Title: Fecal metabolites in gnotobiotic mice colonized with Clostridium sporogenes fldC mutant versus wild type

Germ-free Swiss Webster mice were mono-colonized with wild-type Clostridium sporogenes or an isogenic fldC insertion mutant. The mutant lacks a subunit of phenyllactate dehydratase, which acts in the reductive pathway converting aromatic amino acids into arylpropionic acids. Feces were profiled by GC-TOF metabolomics four weeks after colonization.

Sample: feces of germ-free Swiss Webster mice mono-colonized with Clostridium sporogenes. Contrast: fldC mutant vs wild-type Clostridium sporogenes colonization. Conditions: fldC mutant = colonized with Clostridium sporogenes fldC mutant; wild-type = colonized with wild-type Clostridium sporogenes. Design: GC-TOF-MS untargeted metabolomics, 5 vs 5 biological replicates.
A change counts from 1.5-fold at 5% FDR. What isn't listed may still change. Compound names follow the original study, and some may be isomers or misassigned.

Of 219 compounds compared, 6 were higher and 4 lower in “fldC mutant” than in “wild-type”.

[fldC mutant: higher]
* 4-Hydroxyphenyllactic acid  180-fold, 5/5 agree
* Indole-3-lactic acid  120-fold, 5/5 agree
* Phenaceturic acid  71-fold, 5/5 agree
* 3-Phenyllactic acid  25-fold, 5/5 agree
* Phenylpyruvic acid  23-fold, 5/5 agree
* 4-Hydroxyphenylacetic acid  10-fold, 5/5 agree

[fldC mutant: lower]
* 3-(4-Hydroxyphenyl)propionic acid  91-fold, 5/5 agree
* Indole-3-propionic acid  17-fold, 5/5 agree
* Hydrocinnamic acid  17-fold, 5/5 agree
* Maltose  1.7-fold, 5/5 agree

With the dehydratase disrupted, the aryllactates and phenylpyruvic acid accumulate, while 3-(4-hydroxyphenyl)propionic, hydrocinnamic and indole-3-propionic acids drop steeply. 4-Hydroxyphenylacetic acid and phenaceturic acid rise, consistent with a shift toward the oxidative branch.